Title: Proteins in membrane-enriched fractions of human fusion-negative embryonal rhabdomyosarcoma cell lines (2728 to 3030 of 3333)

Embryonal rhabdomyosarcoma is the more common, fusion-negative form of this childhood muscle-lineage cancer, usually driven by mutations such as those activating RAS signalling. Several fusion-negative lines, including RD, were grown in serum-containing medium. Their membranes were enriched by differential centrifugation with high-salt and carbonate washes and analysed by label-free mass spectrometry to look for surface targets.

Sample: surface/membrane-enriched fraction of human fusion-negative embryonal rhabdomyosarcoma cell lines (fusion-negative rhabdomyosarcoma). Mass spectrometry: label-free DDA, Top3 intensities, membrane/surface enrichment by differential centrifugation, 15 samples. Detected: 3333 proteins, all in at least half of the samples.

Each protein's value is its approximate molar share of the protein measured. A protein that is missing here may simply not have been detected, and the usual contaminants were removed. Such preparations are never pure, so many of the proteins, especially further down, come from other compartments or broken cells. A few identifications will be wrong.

gene_name	protein_name	amount (ppm)	annotated_in
NUFIP2	FMR1-interacting protein NUFIP2	7.1	nucleus and cytoplasm
SAMD4A	Protein Smaug homolog 1	7.1	cytoplasm and cell projection
PNMA8A	Paraneoplastic antigen-like protein 8A	7.1	
ANKFY1	Rabankyrin-5	7.1	cytoplasm and endosome membrane
MRPS26	Small ribosomal subunit protein mS26	7.1	mitochondrion
PLCG1	1-phosphatidylinositol 4,5-bisphosphate phosphodiesterase gamma-1	7.1	cell projection and lamellipodium
MPHOSPH10	U3 small nucleolar ribonucleoprotein protein MPP10	7.1	nucleus and nucleolus
MACF1	Microtubule-actin cross-linking factor 1, isoforms 1/2/3/4/5	7.1	cytoplasm and cytoskeleton
MRPS15	Small ribosomal subunit protein uS15m	7	mitochondrion
MIA2	Melanoma inhibitory activity protein 2	7	endoplasmic reticulum
B4GALT3	Beta-1,4-galactosyltransferase 3	7	Golgi
MRPS11	Small ribosomal subunit protein uS11m	7	mitochondrion
ACAT2	Acetyl-CoA acetyltransferase, cytosolic	7	cytoplasm and cytosol
SPARC	SPARC	7	secreted and extracellular space
WDR77	Methylosome protein WDR77	7	nucleus and cytoplasm
MED29	Mediator of RNA polymerase II transcription subunit 29	7	nucleus
DPYSL4	Dihydropyrimidinase-related protein 4	7	cytoplasm
RABL3	Rab-like protein 3	6.9	
TMEM131	Transmembrane protein 131	6.9	membrane
NDUFA5	NADH dehydrogenase [ubiquinone] 1 alpha subcomplex subunit 5	6.9	mitochondrion
VPS53	Vacuolar protein sorting-associated protein 53 homolog	6.9	Golgi and endosome membrane
PPP3CA	Protein phosphatase 3 catalytic subunit alpha	6.9	cytoplasm and cell membrane
DCTN5	Dynactin subunit 5	6.9	cytoplasm and cytoskeleton
PPP4R2	Serine/threonine-protein phosphatase 4 regulatory subunit 2	6.9	cytoplasm and cytoskeleton
PDE4D	3',5'-cyclic-AMP phosphodiesterase 4D	6.9	apical cell membrane and cytoplasm
MYO18A	Unconventional myosin-XVIIIa	6.9	Golgi and cytoplasm
ALDH1B1	Aldehyde dehydrogenase X, mitochondrial	6.8	mitochondrion
PPP1CC	Serine/threonine-protein phosphatase PP1-gamma catalytic subunit	6.8	cytoplasm and nucleus
SURF1	Surfeit locus protein 1	6.8	mitochondrion
SIDT2	SID1 transmembrane family member 2	6.8	lysosome and cell membrane
EPS15L1	Epidermal growth factor receptor substrate 15-like 1	6.8	cell membrane and nucleus
NUP188	Nucleoporin NUP188	6.8	nucleus and nuclear pore complex
BGN	Biglycan	6.8	secreted and extracellular space
RPA1	Replication protein A 70 kDa DNA-binding subunit	6.8	nucleus and pml body
KDELR2	ER lumen protein-retaining receptor 2	6.8	endoplasmic reticulum and Golgi
NCOR1	Nuclear receptor corepressor 1	6.7	nucleus
ARL3	ADP-ribosylation factor-like protein 3	6.7	Golgi and cytoplasm
FAM174A	Membrane protein FAM174A	6.7	membrane
PLEKHA5	Pleckstrin homology domain-containing family A member 5	6.7	cytoplasm
NECTIN3	Nectin-3	6.6	cell membrane and postsynaptic cell membrane
ATAD3B	ATPase family AAA domain-containing protein 3B	6.6	mitochondrion
YTHDF3	YTH domain-containing family protein 3	6.6	cytoplasm and cytosol
SH3BP4	SH3 domain-binding protein 4	6.6	membrane and clathrin-coated pit
TOP2B	DNA topoisomerase 2-beta	6.6	nucleus and nucleolus
ADD3	Gamma-adducin	6.6	cytoplasm and cytoskeleton
KCNMA1	Calcium-activated potassium channel subunit alpha-1	6.6	cell membrane
ACP1	Low molecular weight phosphotyrosine protein phosphatase	6.6	cytoplasm
VEZT	Vezatin	6.5	cell membrane and cell projection
ICMT	Protein-S-isoprenylcysteine O-methyltransferase	6.5	endoplasmic reticulum
RECK	Reversion-inducing cysteine-rich protein with Kazal motifs	6.5	cell membrane
TAF9	Transcription initiation factor TFIID subunit 9	6.5	nucleus
EPS15	Epidermal growth factor receptor substrate 15	6.5	cytoplasm and cell membrane
ABHD13	Protein ABHD13	6.5	membrane
GINS3	DNA replication complex GINS protein PSF3	6.5	nucleus and chromosome
NUCB2	Nucleobindin-2	6.5	Golgi and membrane
TMEM35B	Transmembrane protein 35B	6.5	membrane
COMMD9	COMM domain-containing protein 9	6.5	nucleus and cytoplasmic vesicle
HSPA14	Heat shock 70 kDa protein 14	6.5	cytoplasm and cytosol
BORCS5	BLOC-1-related complex subunit 5	6.4	lysosome
RAB43	Ras-related protein Rab-43	6.4	cytoplasmic vesicle and phagosome
NOLC1	Nucleolar and coiled-body phosphoprotein 1	6.4	nucleus and nucleolus
MCTS1	Malignant T-cell-amplified sequence 1	6.4	cytoplasm
GARS1	Glycine--tRNA ligase	6.4	cytoplasm and cell projection
XYLT2	Xylosyltransferase 2	6.4	Golgi and secreted
DNAJC7	DnaJ homolog subfamily C member 7	6.4	cytoplasm and nucleus
LSG1	Large subunit GTPase 1 homolog	6.4	cytoplasm and endoplasmic reticulum
PPIF	Peptidyl-prolyl cis-trans isomerase F, mitochondrial	6.3	mitochondrion
TIMELESS	Protein timeless homolog	6.3	nucleus and chromosome
GTF2E1	General transcription factor IIE subunit 1	6.3	nucleus
PATL1	Protein PAT1 homolog 1	6.3	cytoplasm and p-body
VPS29	Vacuolar protein sorting-associated protein 29	6.3	cytoplasm and membrane
MRPL20	Large ribosomal subunit protein bL20m	6.3	mitochondrion
GPM6B	Neuronal membrane glycoprotein M6-b	6.3	cell membrane
INTS7	Integrator complex subunit 7	6.3	nucleus and chromosome
CDK5	Cyclin-dependent kinase 5	6.3	cytoplasm and nucleus
PSMD5	26S proteasome non-ATPase regulatory subunit 5	6.2	
HMGB3	High mobility group protein B3	6.2	nucleus and chromosome
MPHOSPH6	M-phase phosphoprotein 6	6.2	nucleus and nucleolus
ATP6V1F	V-type proton ATPase subunit F	6.1	cytoplasmic vesicle and secretory vesicle
ZZEF1	Zinc finger ZZ-type and EF-hand domain-containing protein 1	6.1	
SELENOS	Selenoprotein S	6.1	endoplasmic reticulum and cytoplasm
AFG2A	ATPase family gene 2 protein homolog A	6.1	cytoplasm and mitochondrion
DHX37	Probable ATP-dependent RNA helicase DHX37	6.1	nucleus and nucleolus
PTGES2	Prostaglandin E synthase 2	6.1	Golgi and cytoplasm
OCLN	Occludin	6.1	cell membrane and cell junction
CMTR1	Cap-specific mRNA (nucleoside-2'-O-)-methyltransferase 1	6.1	nucleus
GFPT1	Glutamine--fructose-6-phosphate aminotransferase [isomerizing] 1	6.1	
CYB561D2	Transmembrane reductase CYB561D2	6	endoplasmic reticulum and cytoplasmic vesicle membrane
TXNDC12	Thioredoxin domain-containing protein 12	6	endoplasmic reticulum
FKBP10	Peptidyl-prolyl cis-trans isomerase FKBP10	6	endoplasmic reticulum
CCNL1	Cyclin-L1	6	nucleus and nucleoplasm
MEX3A	RNA-binding protein MEX3A	6	cytoplasm and nucleus
TIMM17A	Mitochondrial import inner membrane translocase subunit Tim17-A	6	mitochondrion
SELENOT	Thioredoxin reductase-like selenoprotein T	6	endoplasmic reticulum
UTP6	U3 small nucleolar RNA-associated protein 6 homolog	6	nucleus and nucleolus
CFDP1	Craniofacial development protein 1	5.9	chromosome and centromere
NSMCE3	Non-structural maintenance of chromosomes element 3 homolog	5.9	cytoplasm and nucleus
LSM5	U6 snRNA-associated Sm-like protein LSm5	5.9	nucleus
RO60	RNA-binding protein RO60	5.9	cytoplasm
LIX1L	LIX1-like protein	5.9	
TKT	Transketolase	5.9	
NIBAN2	Protein Niban 2	5.9	cytoplasm and cytosol
YTHDC1	YTH domain-containing protein 1	5.9	nucleus
TAX1BP1	Tax1-binding protein 1	5.9	cytoplasm and mitochondrion
BMPR2	Bone morphogenetic protein receptor type-2	5.9	cell membrane
USP19	Ubiquitin carboxyl-terminal hydrolase 19	5.9	endoplasmic reticulum
MANF	Mesencephalic astrocyte-derived neurotrophic factor	5.8	secreted and endoplasmic reticulum
AMFR	E3 ubiquitin-protein ligase AMFR	5.8	endoplasmic reticulum
MED14	Mediator of RNA polymerase II transcription subunit 14	5.8	nucleus
KIF2A	Kinesin-like protein KIF2A	5.8	cytoplasm and cytoskeleton
NEK9	Serine/threonine-protein kinase Nek9	5.8	cytoplasm and nucleus
GDAP2	Ganglioside-induced differentiation-associated protein 2	5.8	
THOC3	THO complex subunit 3	5.8	nucleus
SMG8	Nonsense-mediated mRNA decay factor SMG8	5.8	
CNOT11	CCR4-NOT transcription complex subunit 11	5.8	cytoplasm and nucleus
RNFT1	E3 ubiquitin-protein ligase RNFT1	5.8	endoplasmic reticulum
PNO1	RNA-binding protein PNO1	5.7	nucleus and nucleolus
TXNL1	Thioredoxin-like protein 1	5.7	cytoplasm and nucleus
MICU1	Calcium uptake protein 1, mitochondrial	5.7	mitochondrion
LRRN1	Leucine-rich repeat neuronal protein 1	5.7	membrane
EBF3	Transcription factor COE3	5.7	nucleus
RUSC1	AP-4 complex accessory subunit RUSC1	5.7	cytoplasm and nucleus
PDRG1	p53 and DNA damage-regulated protein 1	5.7	cytoplasm
ARFGAP2	ADP-ribosylation factor GTPase-activating protein 2	5.7	cytoplasm and Golgi
MAGED4	Melanoma-associated antigen D4	5.7	
TIMM8B	Mitochondrial import inner membrane translocase subunit Tim8 B	5.7	mitochondrion
REEP3	Receptor expression-enhancing protein 3	5.7	endoplasmic reticulum
SNRNP27	U4/U6.U5 small nuclear ribonucleoprotein 27 kDa protein	5.7	nucleus
DOCK9	Dedicator of cytokinesis protein 9	5.7	endomembrane system
RAC3	Ras-related C3 botulinum toxin substrate 3	5.6	cytoplasm and endomembrane system
CLDN15	Claudin-15	5.6	cell junction and tight junction
CTCF	Transcriptional repressor CTCF	5.6	nucleus and nucleoplasm
ABCC5	ATP-binding cassette sub-family C member 5	5.6	basolateral cell membrane and Golgi
MME	Neprilysin	5.6	cell membrane
PACS1	Phosphofurin acidic cluster sorting protein 1	5.6	Golgi
ATP5MJ	ATP synthase F(0) complex subunit j, mitochondrial	5.6	mitochondrion
SLC37A3	Sugar phosphate exchanger 3	5.5	endoplasmic reticulum and lysosome
USP14	Ubiquitin carboxyl-terminal hydrolase 14	5.5	cytoplasm and cell membrane
SMARCAD1	SWI/SNF-related matrix-associated actin-dependent regulator of chromatin subfamily A containing DEAD/H box 1	5.5	nucleus and chromosome
MAP3K20	Mitogen-activated protein kinase kinase kinase 20	5.5	cytoplasm and nucleus
TMEM126B	Complex I assembly factor TMEM126B, mitochondrial	5.5	mitochondrion
THOC5	THO complex subunit 5	5.5	nucleus and cytoplasm
NRM	Nurim	5.5	nucleus
RNF185	E3 ubiquitin-protein ligase RNF185	5.5	mitochondrion and endoplasmic reticulum
WASHC3	WASH complex subunit 3	5.5	early endosome
P3H3	Prolyl 3-hydroxylase 3	5.5	endoplasmic reticulum
HACD2	Very-long-chain (3R)-3-hydroxyacyl-CoA dehydratase 2	5.4	endoplasmic reticulum
UBQLN4	Ubiquilin-4	5.4	nucleus and cytoplasm
HECTD1	E3 ubiquitin-protein ligase HECTD1	5.4	
MARK3	MAP/microtubule affinity-regulating kinase 3	5.4	cell membrane and cell projection
HECTD3	E3 ubiquitin-protein ligase HECTD3	5.4	cytoplasm and perinuclear region
IQGAP2	Ras GTPase-activating-like protein IQGAP2	5.4	
PBX1	Pre-B-cell leukemia transcription factor 1	5.4	nucleus
AGFG1	Arf-GAP domain and FG repeat-containing protein 1	5.4	nucleus and cytoplasmic vesicle
DHX35	Probable ATP-dependent RNA helicase DHX35	5.4	
FADS3	Fatty acid desaturase 3	5.4	endoplasmic reticulum
VPS41	Vacuolar protein sorting-associated protein 41 homolog	5.4	endosome membrane and late endosome membrane
CLPP	ATP-dependent Clp protease proteolytic subunit, mitochondrial	5.3	mitochondrion
STAT2	Signal transducer and activator of transcription 2	5.3	cytoplasm and nucleus
RNH1	Ribonuclease inhibitor	5.3	cytoplasm and nucleus
SBF1	Myotubularin-related protein 5	5.3	cytoplasm and perinuclear region
GDE1	Glycerophosphodiester phosphodiesterase 1	5.3	cell membrane and cytoplasmic vesicle membrane
DCP2	m7GpppN-mRNA hydrolase	5.3	cytoplasm and p-body
NISCH	Nischarin	5.3	cell membrane and cytoplasm
MIOS	GATOR2 complex protein MIOS	5.3	lysosome
LRCH1	Leucine-rich repeat and calponin homology domain-containing protein 1	5.2	cytoplasm
CENPV	Centromere protein V	5.2	chromosome and centromere
BRCC3	Lys-63-specific deubiquitinase BRCC36	5.2	nucleus and cytoplasm
CDC23	Cell division cycle protein 23 homolog	5.2	
CADM2	Cell adhesion molecule 2	5.2	cell membrane and synapse
DSE	Dermatan-sulfate epimerase	5.2	endoplasmic reticulum and Golgi
MED6	Mediator of RNA polymerase II transcription subunit 6	5.2	nucleus
PIK3R4	Phosphoinositide 3-kinase regulatory subunit 4	5.2	late endosome and cytoplasmic vesicle
NKRF	NF-kappa-B-repressing factor	5.2	nucleus and nucleolus
RBMS2	RNA-binding motif, single-stranded-interacting protein 2	5.2	nucleus
HRC	Sarcoplasmic reticulum histidine-rich calcium-binding protein	5.2	sarcoplasmic reticulum lumen
FUNDC2	FUN14 domain-containing protein 2	5.1	mitochondrion and nucleus
LIMA1	LIM domain and actin-binding protein 1	5.1	cytoplasm and cell junction
STK11IP	Serine/threonine-protein kinase 11-interacting protein	5.1	cytoplasm
BCL2L12	Bcl-2-like protein 12	5.1	
DGAT1	Diacylglycerol O-acyltransferase 1	5.1	endoplasmic reticulum
LOXL2	Lysyl oxidase homolog 2	5.1	secreted and extracellular space
SIRT1	NAD-dependent protein deacetylase sirtuin-1	5.1	nucleus and pml body
UBE2D3/UBE2D2	Ubiquitin-conjugating enzyme E2 D3	5.1	cell membrane and endosome membrane
TMBIM1	Protein lifeguard 3	5.1	membrane and lysosome
CDKN2A	Cyclin-dependent kinase inhibitor 2A	5.1	cytoplasm and nucleus
UBE4B	Ubiquitin conjugation factor E4 B	5	cytoplasm and nucleus
ARFGEF1	Brefeldin A-inhibited guanine nucleotide-exchange protein 1	5	cytoplasm and perinuclear region
TLE5	TLE family member 5	5	nucleus
NIPSNAP1	Protein NipSnap homolog 1	5	mitochondrion
ELAC2	Zinc phosphodiesterase ELAC protein 2	5	mitochondrion and nucleus
URI1	Unconventional prefoldin RPB5 interactor 1	5	nucleus and cytoplasm
CRELD1	Protein disulfide isomerase CRELD1	5	membrane
LEMD3	Inner nuclear membrane protein Man1	5	nucleus
UHRF1	E3 ubiquitin-protein ligase UHRF1	5	nucleus
PSENEN	Gamma-secretase subunit PEN-2	5	endoplasmic reticulum and Golgi
SLC2A8	Solute carrier family 2, facilitated glucose transporter member 8	5	cell membrane and cytoplasmic vesicle membrane
LYAR	Cell growth-regulating nucleolar protein	5	nucleus and nucleolus
SETDB1	Histone-lysine N-methyltransferase SETDB1	4.9	nucleus and cytoplasm
TSEN34	tRNA-splicing endonuclease subunit Sen34	4.9	nucleus and nucleolus
CHMP5	Charged multivesicular body protein 5	4.9	cytoplasm and cytosol
SH3PXD2B	SH3 and PX domain-containing protein 2B	4.9	cytoplasm and cell projection
POP7	Ribonuclease P protein subunit p20	4.9	nucleus and nucleolus
ARHGAP6	Rho GTPase-activating protein 6	4.9	cytoplasm
RPA3	Replication protein A 14 kDa subunit	4.8	nucleus
CXXC1	CXXC-type zinc finger protein 1	4.8	nucleus
NSUN5	28S rRNA (cytosine-C(5))-methyltransferase	4.8	nucleus and nucleolus
MRPL41	Large ribosomal subunit protein mL41	4.8	mitochondrion
TYK2	Non-receptor tyrosine-protein kinase TYK2	4.8	
MRPL58	Large ribosomal subunit protein mL62	4.8	mitochondrion
CHMP4A	Charged multivesicular body protein 4a	4.8	cytoplasmic vesicle membrane and late endosome membrane
TMEM11	Transmembrane protein 11, mitochondrial	4.8	mitochondrion
KIFC1	Kinesin-like protein KIFC1	4.8	nucleus and cytoplasm
MAX	Protein max	4.8	nucleus and cell projection
ERLEC1	Endoplasmic reticulum lectin 1	4.8	endoplasmic reticulum
GBA1	Lysosomal acid glucosylceramidase	4.8	lysosome
FAM234B	Protein FAM234B	4.8	membrane and Golgi
RFC3	Replication factor C subunit 3	4.8	nucleus
ATP7B	Copper-transporting ATPase 2	4.7	Golgi and late endosome
PITPNB	Phosphatidylinositol transfer protein beta isoform	4.7	Golgi and endoplasmic reticulum
FLNB	Filamin-B	4.7	cytoplasm and cell cortex
PTPN2	Tyrosine-protein phosphatase non-receptor type 2	4.7	endoplasmic reticulum and nucleus
TOMM7	Mitochondrial import receptor subunit TOM7 homolog	4.7	mitochondrion
WASH3P/WASH2P/WASH6P/…	Putative WAS protein family homolog 3	4.7	early endosome and early endosome membrane
MED27	Mediator of RNA polymerase II transcription subunit 27	4.7	nucleus
HSPA13	Heat shock 70 kDa protein 13	4.7	microsome and endoplasmic reticulum
ALG9	Alpha-1,2-mannosyltransferase ALG9	4.7	endoplasmic reticulum
VPS33B	Vacuolar protein sorting-associated protein 33B	4.7	late endosome membrane and lysosome
MED1	Mediator of RNA polymerase II transcription subunit 1	4.7	nucleus
JPH2	Junctophilin-2	4.7	cell membrane and sarcoplasmic reticulum membrane
TAF4	Transcription initiation factor TFIID subunit 4	4.7	nucleus
XRN1	5'-3' exoribonuclease 1	4.7	cytoplasm
PKP4	Plakophilin-4	4.6	cell junction and desmosome
LGALS3	Galectin-3	4.6	cytoplasm and nucleus
MED31	Mediator of RNA polymerase II transcription subunit 31	4.6	nucleus
RBM7	RNA-binding protein 7	4.6	nucleus and nucleoplasm
RPL26L1	Ribosomal protein uL24-like	4.6	
MRPL50	Large ribosomal subunit protein mL50	4.6	mitochondrion
NEURL4	Neuralized-like protein 4	4.5	cytoplasm and cytoskeleton
SUMF2	Inactive C-alpha-formylglycine-generating enzyme 2	4.5	endoplasmic reticulum
NDUFAF3	NADH dehydrogenase [ubiquinone] 1 alpha subcomplex assembly factor 3	4.5	nucleus and mitochondrion
UFM1	Ubiquitin-fold modifier 1	4.5	nucleus and cytoplasm
COL6A3	Collagen alpha-3(VI) chain	4.5	secreted and extracellular space
TRIP6	Thyroid receptor-interacting protein 6	4.5	cytoplasm and cytoskeleton
GPATCH4	G patch domain-containing protein 4	4.5	
UQCC4	Ubiquinol-cytochrome c reductase complex assembly factor 4	4.5	mitochondrion
MYPN	Myopalladin	4.5	cytoplasm and nucleus
CARD19	Caspase recruitment domain-containing protein 19	4.5	nucleus and endoplasmic reticulum
CCDC22	Coiled-coil domain-containing protein 22	4.5	endosome and cytoplasm
NCBP3	Nuclear cap-binding protein subunit 3	4.5	nucleus and cytoplasm
OBSL1	Obscurin-like protein 1	4.5	cytoplasm and cytoskeleton
RDH13	Retinol dehydrogenase 13	4.4	mitochondrion
MFF	Mitochondrial fission factor	4.4	mitochondrion and peroxisome
PARD3	Partitioning defective 3 homolog	4.4	cytoplasm and endomembrane system
LYN	Tyrosine-protein kinase Lyn	4.4	cell membrane and nucleus
VPS25	Vacuolar protein-sorting-associated protein 25	4.4	cytoplasm and endosome membrane
SOD1	Superoxide dismutase [Cu-Zn]	4.4	cytoplasm and nucleus
HOOK2	Protein Hook homolog 2	4.4	cytoplasm and cytoskeleton
CD151	CD151 antigen	4.4	cell membrane
TRIP11	Thyroid receptor-interacting protein 11	4.4	Golgi and cytoplasm
WNK1	Serine/threonine-protein kinase WNK1	4.4	cytoplasm and nucleus
MRPL49	Large ribosomal subunit protein mL49	4.4	mitochondrion
BUD31	Protein BUD31 homolog	4.4	nucleus
MRPL14	Large ribosomal subunit protein uL14m	4.4	mitochondrion
DOCK10	Dedicator of cytokinesis protein 10	4.4	nucleus and cytoplasm
ABCD4	Lysosomal cobalamin transporter ABCD4	4.3	endoplasmic reticulum and lysosome
MACROH2A2	Core histone macro-H2A.2	4.3	nucleus and chromosome
RIOK1	Serine/threonine-protein kinase RIO1	4.3	cytoplasm and cytosol
CERT1	Ceramide transfer protein	4.3	cytoplasm and Golgi
PPP2R5D	Serine/threonine-protein phosphatase 2A 56 kDa regulatory subunit delta isoform	4.3	cytoplasm and nucleus
MITD1	MIT domain-containing protein 1	4.3	late endosome membrane and midbody
PALS2	Protein PALS2	4.3	membrane
SIK3	Serine/threonine-protein kinase SIK3	4.3	cytoplasm
ARIH1	E3 ubiquitin-protein ligase ARIH1	4.3	cytoplasm and nucleus
AHDC1	Transcription factor Gibbin	4.3	nucleus and chromosome
RBM45	RNA-binding protein 45	4.3	cytoplasm and nucleus
COG8	Conserved oligomeric Golgi complex subunit 8	4.3	Golgi
DST	Dystonin	4.3	cytoplasm and cytoskeleton
RSPRY1	RING finger and SPRY domain-containing protein 1	4.3	secreted
SUGP1	SURP and G-patch domain-containing protein 1	4.2	nucleus
NKIRAS2	NF-kappa-B inhibitor-interacting Ras-like protein 2	4.2	cytoplasm
LSM2	U6 snRNA-associated Sm-like protein LSm2	4.2	nucleus
SYNE2	Nesprin-2	4.2	nucleus and sarcoplasmic reticulum membrane
TMEM41A	Transmembrane protein 41A	4.2	membrane
GSK3A	Glycogen synthase kinase-3 alpha	4.2	
UBE2H	Ubiquitin-conjugating enzyme E2 H	4.2	
NFKB2	Nuclear factor NF-kappa-B p100 subunit	4.2	nucleus and cytoplasm
DIAPH1	Protein diaphanous homolog 1	4.2	cell membrane and cell projection
MGST2	Microsomal glutathione S-transferase 2	4.2	endoplasmic reticulum and microsome membrane
IMP4	U3 small nucleolar ribonucleoprotein protein IMP4	4.1	nucleus and nucleolus
ZNF638	Zinc finger protein 638	4.1	nucleus
GLRX3	Glutaredoxin-3	4.1	cytoplasm and cytosol
UBTD2	Ubiquitin domain-containing protein 2	4.1	cytoplasm
PDF	Peptide deformylase, mitochondrial	4.1	mitochondrion
WDR81	WD repeat-containing protein 81	4.1	early endosome membrane and late endosome membrane
RAB3A	Ras-related protein Rab-3A	4	cytoplasm and cytosol
SUN1	SUN domain-containing protein 1	4	nucleus
PRDX2	Peroxiredoxin-2	4	cytoplasm
RTF1	RNA polymerase-associated protein RTF1 homolog	4	nucleus and nucleoplasm
SULF2	Extracellular sulfatase Sulf-2	4	endoplasmic reticulum and Golgi
TIMM21	Mitochondrial import inner membrane translocase subunit Tim21	4	mitochondrion
LRRC40	Leucine-rich repeat-containing protein 40	4	
SH3GL1	Endophilin-A2	4	cytoplasm and early endosome membrane